## Soga3 in Mus musculus

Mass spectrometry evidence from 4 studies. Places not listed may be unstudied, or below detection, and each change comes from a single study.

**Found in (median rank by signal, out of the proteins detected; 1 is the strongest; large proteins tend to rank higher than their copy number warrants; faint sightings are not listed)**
• dorsal root ganglion	no. 1800 of 8800 (2 studies, 1700 to 1800)
• sciatic nerve	no. 2500 of 7000 (3 studies, 2300 to 3300)

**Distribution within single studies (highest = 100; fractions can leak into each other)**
• dorsal spinal cord 100, dorsal root ganglion 20, sciatic nerve 12

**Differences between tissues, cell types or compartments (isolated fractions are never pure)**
• dorsal spinal cord vs dorsal root ganglia — Mus musculus — 5-fold higher (n=6)